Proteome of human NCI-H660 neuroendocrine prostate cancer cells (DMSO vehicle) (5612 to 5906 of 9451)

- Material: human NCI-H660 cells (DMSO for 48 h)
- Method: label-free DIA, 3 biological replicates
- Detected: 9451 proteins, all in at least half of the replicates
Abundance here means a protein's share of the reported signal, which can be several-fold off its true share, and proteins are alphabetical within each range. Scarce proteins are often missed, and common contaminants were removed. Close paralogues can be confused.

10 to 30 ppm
gene_name	protein_id	name
ABCD4	O14678	Lysosomal cobalamin transporter ABCD4
ABHD17B	Q5VST6	Alpha/beta hydrolase domain-containing protein 17B
ABL1	P00519	Tyrosine-protein kinase ABL1
ABTB3	A6QL63	Ankyrin repeat- and BTB/POZ domain-containing protein 3
ACOT1	Q86TX2	Acyl-coenzyme A thioesterase 1
ADGRG1	Q9Y653	Adhesion G-protein coupled receptor G1
ADSS1	Q8N142	Adenylosuccinate synthetase isozyme 1
AKAP11	Q9UKA4	A-kinase anchor protein 11
AMMECR1	Q9Y4X0	Nuclear protein AMMECR1
AMPH	P49418	Amphiphysin
ANGEL1	Q9UNK9	Protein angel homolog 1
ANK1	P16157	Ankyrin-1
ANKMY2	Q8IV38	Ankyrin repeat and MYND domain-containing protein 2
ANKRD27	Q96NW4	Ankyrin repeat domain-containing protein 27
ARHGAP26	Q9UNA1	Rho GTPase-activating protein 26
ARHGEF18	Q6ZSZ5	Rho guanine nucleotide exchange factor 18
AS3MT	Q9HBK9	Arsenite methyltransferase
ATAD2B	Q9ULI0	ATPase family AAA domain-containing protein 2B
ATF7IP	Q6VMQ6	Activating transcription factor 7-interacting protein 1
ATP11B	Q9Y2G3	Phospholipid-transporting ATPase IF
ATP6V1F	Q16864	V-type proton ATPase subunit F
BAG1	Q99933	BAG family molecular chaperone regulator 1
BLOC1S4	Q9NUP1	Biogenesis of lysosome-related organelles complex 1 subunit 4
BLTP2	Q14667	Bridge-like lipid transfer protein family member 2
BRD7	Q9NPI1	Bromodomain-containing protein 7
BRI3BP	Q8WY22	BRI3-binding protein
BSN	Q9UPA5	Protein bassoon
BTG1	P62324	Protein BTG1
C18orf32	Q8TCD1	UPF0729 protein C18orf32
C2orf49	Q9BVC5	Ashwin
C7orf25	Q9BPX7	UPF0415 protein C7orf25
C9orf72	Q96LT7	Guanine nucleotide exchange factor C9orf72
CASKIN2	Q8WXE0	Caskin-2
CAST	P20810	Calpastatin
CBLL1	Q75N03	E3 ubiquitin-protein ligase Hakai
CBS	P35520	Cystathionine beta-synthase
CCDC85C	A6NKD9	Coiled-coil domain-containing protein 85C
CCDC90B	Q9GZT6	Coiled-coil domain-containing protein 90B, mitochondrial
CCNT1	O60563	Cyclin-T1
CDK18	Q07002	Cyclin-dependent kinase 18
CERS1	P27544	Ceramide synthase 1
CES2	O00748	Cocaine esterase
CFAP298	P57076	Cilia- and flagella-associated protein 298
CHCHD6	Q9BRQ6	MICOS complex subunit MIC25
CHPF	Q8IZ52	Chondroitin sulfate synthase 2
CKAP2L	Q8IYA6	Cytoskeleton-associated protein 2-like
CLN5	O75503	Bis(monoacylglycero)phosphate synthase CLN5
CNKSR2	Q8WXI2	Connector enhancer of kinase suppressor of ras 2
CNOT4	O95628	CCR4-NOT transcription complex subunit 4
CNOT7	Q9UIV1	CCR4-NOT transcription complex subunit 7
CNPY4	Q8N129	Protein canopy homolog 4
COX17	Q14061	Cytochrome c oxidase copper chaperone
CPTP	Q5TA50	Ceramide-1-phosphate transfer protein
CREM	Q03060	cAMP-responsive element modulator
CTSV	O60911	Cathepsin L2
CTU2	Q2VPK5	Cytoplasmic tRNA 2-thiolation protein 2
CYP2U1	Q7Z449	Cytochrome P450 2U1
DDHD2	O94830	Triacylglycerol hydrolase DDHD2
DEF8	Q6ZN54	Differentially expressed in FDCP 8 homolog
DENND1B	Q6P3S1	DENN domain-containing protein 1B
DENND2B	P78524	DENN domain-containing protein 2B
DEPDC5	O75140	GATOR1 complex protein DEPDC5
DGKH	Q86XP1	Diacylglycerol kinase eta
DGKZ	Q13574	Diacylglycerol kinase zeta
DHX33	Q9H6R0	ATP-dependent RNA helicase DHX33
DHX34	Q14147	Probable ATP-dependent RNA helicase DHX34
DLG5	Q8TDM6	Disks large homolog 5
DNER	Q8NFT8	Delta and Notch-like epidermal growth factor-related receptor
DOCK11	Q5JSL3	Dedicator of cytokinesis protein 11
DPY19L4	Q7Z388	Probable C-mannosyltransferase DPY19L4
DROSHA	Q9NRR4	Ribonuclease 3
DSN1	Q9H410	Kinetochore-associated protein DSN1 homolog
DSTYK	Q6XUX3	Dual serine/threonine and tyrosine protein kinase
E2F1	Q01094	Transcription factor E2F1
ECHDC3	Q96DC8	Enoyl-CoA hydratase domain-containing protein 3, mitochondrial
EEF1AKMT2	Q5JPI9	EEF1A lysine methyltransferase 2
EFR3B	Q9Y2G0	Protein EFR3 homolog B
ELF2	Q15723	ETS-related transcription factor Elf-2
EMC9	Q9Y3B6	ER membrane protein complex subunit 9
ENTPD4	Q9Y227	Ectonucleoside triphosphate diphosphohydrolase 4
EPB41L2	O43491	Band 4.1-like protein 2
EPB41L4B	Q9H329	Band 4.1-like protein 4B
EPHA7	Q15375	Ephrin type-A receptor 7
ERBIN	Q96RT1	Erbin
EXPH5	Q8NEV8	Exophilin-5
F8A1	P23610	40-kDa huntingtin-associated protein
FAM111A	Q96PZ2	Serine protease FAM111A
FAM32A	Q9Y421	Protein FAM32A
FANCA	O15360	Fanconi anemia group A protein
FBXO38	Q6PIJ6	F-box only protein 38
FBXO4	Q9UKT5	F-box only protein 4
FGD3	Q5JSP0	FYVE, RhoGEF and PH domain-containing protein 3
FHIP2A	Q5W0V3	FHF complex subunit HOOK interacting protein 2A
FIZ1	Q96SL8	Flt3-interacting zinc finger protein 1
FLCN	Q8NFG4	Folliculin
FOXO1	Q12778	Forkhead box protein O1
FOXO6	A8MYZ6	Forkhead box protein O6
FUT11	Q495W5	GDP-fucose protein O-fucosyltransferase 4
GABARAP	O95166	Gamma-aminobutyric acid receptor-associated protein
GABPB1	Q06547	GA-binding protein subunit beta-1
GALNT7	Q86SF2	N-acetylgalactosaminyltransferase 7
GDAP1L1	Q96MZ0	Ganglioside-induced differentiation-associated protein 1-like 1
GGA2	Q9UJY4	ADP-ribosylation factor-binding protein GGA2
GK5	Q6ZS86	Glycerol kinase 5
GPAT4	Q86UL3	Glycerol-3-phosphate acyltransferase 4
GRAMD1A	Q96CP6	Protein Aster-A
GTF2H1	P32780	General transcription factor IIH subunit 1
GULP1	Q9UBP9	PTB domain-containing engulfment adapter protein 1
HJURP	Q8NCD3	Holliday junction recognition protein
HMGN4	O00479	High mobility group nucleosome-binding domain-containing protein 4
HS1BP3	Q53T59	HCLS1-binding protein 3
HSPA12A	O43301	Heat shock 70 kDa protein 12A
IFT172	Q9UG01	Intraflagellar transport protein 172 homolog
IFT20	Q8IY31	Intraflagellar transport protein 20 homolog
IFT56	A0AVF1	Intraflagellar transport protein 56
IMPDH1	P20839	Inosine-5'-monophosphate dehydrogenase 1
INO80C	Q6PI98	INO80 complex subunit C
INPP5B	P32019	Type II inositol 1,4,5-trisphosphate 5-phosphatase
INTS15	Q96N11	Integrator complex subunit 15
JAM3	Q9BX67	Junctional adhesion molecule C
KIAA0319L	Q8IZA0	Dyslexia-associated protein KIAA0319-like protein
KIF3B	O15066	Kinesin-like protein KIF3B
KNOP1	Q1ED39	Lysine-rich nucleolar protein 1
L1CAM	P32004	Neural cell adhesion molecule L1
LARP1B	Q659C4	La-related protein 1B
LETMD1	Q6P1Q0	LETM1 domain-containing protein 1
LMCD1	Q9NZU5	LIM and cysteine-rich domains protein 1
LRIF1	Q5T3J3	Ligand-dependent nuclear receptor-interacting factor 1
LRP10	Q7Z4F1	Low-density lipoprotein receptor-related protein 10
LRR1	Q96L50	Leucine-rich repeat protein 1
LRRC24	Q50LG9	Leucine-rich repeat-containing protein 24
LRRC42	Q9Y546	Leucine-rich repeat-containing protein 42
LRRFIP2	Q9Y608	Leucine-rich repeat flightless-interacting protein 2
LRRN2	O75325	Leucine-rich repeat neuronal protein 2
MAN1A1	P33908	Mannosyl-oligosaccharide 1,2-alpha-mannosidase IA
MAN2A1	Q16706	Alpha-mannosidase 2
MAN2B2	Q9Y2E5	Epididymis-specific alpha-mannosidase
MAP3K4	Q9Y6R4	Mitogen-activated protein kinase kinase kinase 4
MARK1	Q9P0L2	Serine/threonine-protein kinase MARK1
MCRS1	Q96EZ8	Microspherule protein 1
MCTP2	Q6DN12	Multiple C2 and transmembrane domain-containing protein 2
MCUB	Q9NWR8	Calcium uniporter regulatory subunit MCUb, mitochondrial
MFSD4A	Q8N468	Major facilitator superfamily domain-containing protein 4A
MICAL3	Q7RTP6	[F-actin]-monooxygenase MICAL3
MICALL1	Q8N3F8	MICAL-like protein 1
MKLN1	Q9UL63	Muskelin
MLLT6	P55198	Protein AF-17
MOB3A	Q96BX8	MOB kinase activator 3A
MPV17L2	Q567V2	Mpv17-like protein 2
MRPL42	Q9Y6G3	Large ribosomal subunit protein mL42
MST1R	Q04912	Macrophage-stimulating protein receptor
MSTO1	Q9BUK6	Protein misato homolog 1
MTF2	Q9Y483	Metal-response element-binding transcription factor 2
MTM1	Q13496	Myotubularin
MTMR2	Q13614	Phosphatidylinositol-3,5-bisphosphate 3-phosphatase MTMR2
MYLK	Q15746	Myosin light chain kinase, smooth muscle
NADSYN1	Q6IA69	Glutamine-dependent NAD(+) synthetase
NAV2	Q8IVL1	Neuron navigator 2
NCKIPSD	Q9NZQ3	NCK-interacting protein with SH3 domain
NECAP2	Q9NVZ3	Adaptin ear-binding coat-associated protein 2
NECTIN1	Q15223	Nectin-1
NET1	Q7Z628	Neuroepithelial cell-transforming gene 1 protein
NFKBIE	O00221	NF-kappa-B inhibitor epsilon
NFRKB	Q6P4R8	Nuclear factor related to kappa-B-binding protein
NGDN	Q8NEJ9	Neuroguidin
NID1	P14543	Nidogen-1
NOL8	Q76FK4	Nucleolar protein 8
NQO2	P16083	Ribosyldihydronicotinamide dehydrogenase [quinone]
NRP2	O60462	Neuropilin-2
NUFIP2	Q7Z417	FMR1-interacting protein NUFIP2
OBSL1	O75147	Obscurin-like protein 1
OGFOD2	Q6N063	2-oxoglutarate and iron-dependent oxygenase domain-containing protein 2
OPTN	Q96CV9	Optineurin
OSBPL10	Q9BXB5	Oxysterol-binding protein-related protein 10
OSTC	Q9NRP0	Oligosaccharyltransferase complex subunit OSTC
OTUD7B	Q6GQQ9	OTU domain-containing protein 7B
PACSIN3	Q9UKS6	Protein kinase C and casein kinase substrate in neurons protein 3
PAK6	Q9NQU5	Serine/threonine-protein kinase PAK 6
PARL	Q9H300	Presenilin-associated rhomboid-like protein, mitochondrial
PARP16	Q8N5Y8	Protein mono-ADP-ribosyltransferase PARP16
PDGFRL	Q15198	Platelet-derived growth factor receptor-like protein
PDZD11	Q5EBL8	PDZ domain-containing protein 11
PEX11G	Q96HA9	Peroxisomal membrane protein 11C
PEX5L	Q8IYB4	PEX5-related protein
PGAP6	Q9HCN3	Post-GPI attachment to proteins factor 6
PLA2G6	O60733	85/88 kDa calcium-independent phospholipase A2
PLCB1	Q9NQ66	1-phosphatidylinositol 4,5-bisphosphate phosphodiesterase beta-1
PLCB4	Q15147	1-phosphatidylinositol 4,5-bisphosphate phosphodiesterase beta-4
PLCL2	Q9UPR0	Inactive phospholipase C-like protein 2
PLEKHA3	Q9HB20	Pleckstrin homology domain-containing family A member 3
PLEKHD1	A6NEE1	Pleckstrin homology domain-containing family D member 1
POLR3B	Q9NW08	DNA-directed RNA polymerase III subunit RPC2
POLR3C	Q9BUI4	DNA-directed RNA polymerase III subunit RPC3
POLR3D	P05423	DNA-directed RNA polymerase III subunit RPC4
PTMA	P06454	Prothymosin alpha
PTPRA	P18433	Receptor-type tyrosine-protein phosphatase alpha
PTTG1	O95997	Securin
PUS7L	Q9H0K6	Pseudouridylate synthase PUS7L
PXYLP1	Q8TE99	2-phosphoxylose phosphatase 1
PYGO2	Q9BRQ0	Pygopus homolog 2
RAB3D	O95716	Ras-related protein Rab-3D
RABEP2	Q9H5N1	Rab GTPase-binding effector protein 2
RABGGTB	P53611	Geranylgeranyl transferase type-2 subunit beta
RALBP1	Q15311	RalA-binding protein 1
RAP2A	P10114	Ras-related protein Rap-2a
RASA2	Q15283	Ras GTPase-activating protein 2
RBM4B	Q9BQ04	RNA-binding protein 4B
RBMX2	Q9Y388	RNA-binding motif protein, X-linked 2
RCAN1	P53805	Calcipressin-1
RECQL5	O94762	ATP-dependent DNA helicase Q5
RFX5	P48382	DNA-binding protein RFX5
RHOC	P08134	Rho-related GTP-binding protein RhoC
RILP	Q96NA2	Rab-interacting lysosomal protein
RNF123	Q5XPI4	E3 ubiquitin-protein ligase RNF123
RPAP1	Q9BWH6	RNA polymerase II-associated protein 1
RRN3	Q9NYV6	RNA polymerase I-specific transcription initiation factor RRN3
RXYLT1	Q9Y2B1	Ribitol-5-phosphate xylosyltransferase 1
SAMD4B	Q5PRF9	Protein Smaug homolog 2
SCAF11	Q99590	Protein SCAF11
SEPTIN10	Q9P0V9	Septin-10
SETD2	Q9BYW2	Histone-lysine N-methyltransferase SETD2
SFT2D3	Q587I9	Vesicle transport protein SFT2C
SH2D5	Q6ZV89	SH2 domain-containing protein 5
SKA1	Q96BD8	SKA complex subunit 1
SLC25A16	P16260	Solute carrier family 25 member 16
SLC25A29	Q8N8R3	Mitochondrial basic amino acids transporter
SLC35A4	L0R6Q1	SLC35A4 upstream open reading frame protein
SLC39A10	Q9ULF5	Zinc transporter ZIP10
SLC44A2	Q8IWA5	Choline transporter-like protein 2
SLC9A1	P19634	Sodium/hydrogen exchanger 1
SLCO4A1	Q96BD0	Solute carrier organic anion transporter family member 4A1
SLFN13	Q68D06	Schlafen family member 13
SNRPF	P62306	Small nuclear ribonucleoprotein F
SNX14	Q9Y5W7	Sorting nexin-14
SP2	Q02086	Transcription factor Sp2
SPIRE1	Q08AE8	Protein spire homolog 1
SRCIN1	Q9C0H9	SRC kinase signaling inhibitor 1
SS18	Q15532	Protein SSXT
STIM2	Q9P246	Stromal interaction molecule 2
STX10	O60499	Syntaxin-10
TACC2	O95359	Transforming acidic coiled-coil-containing protein 2
TCEANC2	Q96MN5	Transcription elongation factor A N-terminal and central domain-containing protein 2
TCF12	Q99081	Transcription factor 12
TEFM	Q96QE5	Transcription elongation factor, mitochondrial
TFDP1	Q14186	Transcription factor Dp-1
TGFB1I1	O43294	Transforming growth factor beta-1-induced transcript 1 protein
THAP9	Q9H5L6	DNA transposase THAP9
TIMM21	Q9BVV7	Mitochondrial import inner membrane translocase subunit Tim21
TLL2	Q9Y6L7	Tolloid-like protein 2
TMEM102	Q8N9M5	Transmembrane protein 102
TMEM126B	Q8IUX1	Complex I assembly factor TMEM126B, mitochondrial
TMEM14A	Q9Y6G1	Transmembrane protein 14A
TMEM160	Q9NX00	Transmembrane protein 160
TMEM165	Q9HC07	Putative divalent cation/proton antiporter TMEM165
TMEM209	Q96SK2	Transmembrane protein 209
TMEM260	Q9NX78	Protein O-mannosyl-transferase TMEM260
TMEM38B	Q9NVV0	Trimeric intracellular cation channel type B
TMEM63C	Q9P1W3	Osmosensitive cation channel TMEM63C
TMEM67	Q5HYA8	Meckelin
TNRC18	O15417	Trinucleotide repeat-containing gene 18 protein
TPPP	O94811	Tubulin polymerization-promoting protein
TRIM36	Q9NQ86	E3 ubiquitin-protein ligase TRIM36
TRMT61B	Q9BVS5	tRNA (adenine(58)-N(1))-methyltransferase, mitochondrial
TTC12	Q9H892	Tetratricopeptide repeat protein 12
TTC21B	Q7Z4L5	Tetratricopeptide repeat protein 21B
TTC27	Q6P3X3	Tetratricopeptide repeat protein 27
TTC28	Q96AY4	Tetratricopeptide repeat protein 28
TTC7B	Q86TV6	Tetratricopeptide repeat protein 7B
TUSC2	O75896	Tumor suppressor candidate 2
UBE2B	P63146	Ubiquitin-conjugating enzyme E2 B
UBE3A	Q05086	Ubiquitin-protein ligase E3A
UGT8	Q16880	2-hydroxyacylsphingosine 1-beta-galactosyltransferase
VLDLR	P98155	Very low-density lipoprotein receptor
VMA12	Q8N511	Vacuolar ATPase assembly protein VMA12
VPS13D	Q5THJ4	Intermembrane lipid transfer protein VPS13D
VPS18	Q9P253	Vacuolar protein sorting-associated protein 18 homolog
VWA2	Q5GFL6	von Willebrand factor A domain-containing protein 2
WARS2	Q9UGM6	Tryptophan--tRNA ligase, mitochondrial
WASHC2A	Q641Q2	WASH complex subunit 2A
WDTC1	Q8N5D0	WD and tetratricopeptide repeats protein 1
WNK2	Q9Y3S1	Serine/threonine-protein kinase WNK2
ZCCHC17	Q9NP64	Zinc finger CCHC domain-containing protein 17
ZCCHC3	Q9NUD5	Zinc finger CCHC domain-containing protein 3
ZDHHC18	Q9NUE0	Palmitoyltransferase ZDHHC18
ZFYVE16	Q7Z3T8	Zinc finger FYVE domain-containing protein 16
ZMYM1	Q5SVZ6	Zinc finger MYM-type protein 1
ZNF185	O15231	Zinc finger protein 185
ZNF250	P15622	Zinc finger protein 250
ZNF273	Q14593	Zinc finger protein 273
ZNF385A	Q96PM9	Zinc finger protein 385A
ZNF460	Q14592	Zinc finger protein 460
ZNF669	Q96BR6	Zinc finger protein 669
ZNF773	Q6PK81	Zinc finger protein 773
ZNFX1	Q9P2E3	NFX1-type zinc finger-containing protein 1
ZNHIT2	Q9UHR6	Zinc finger HIT domain-containing protein 2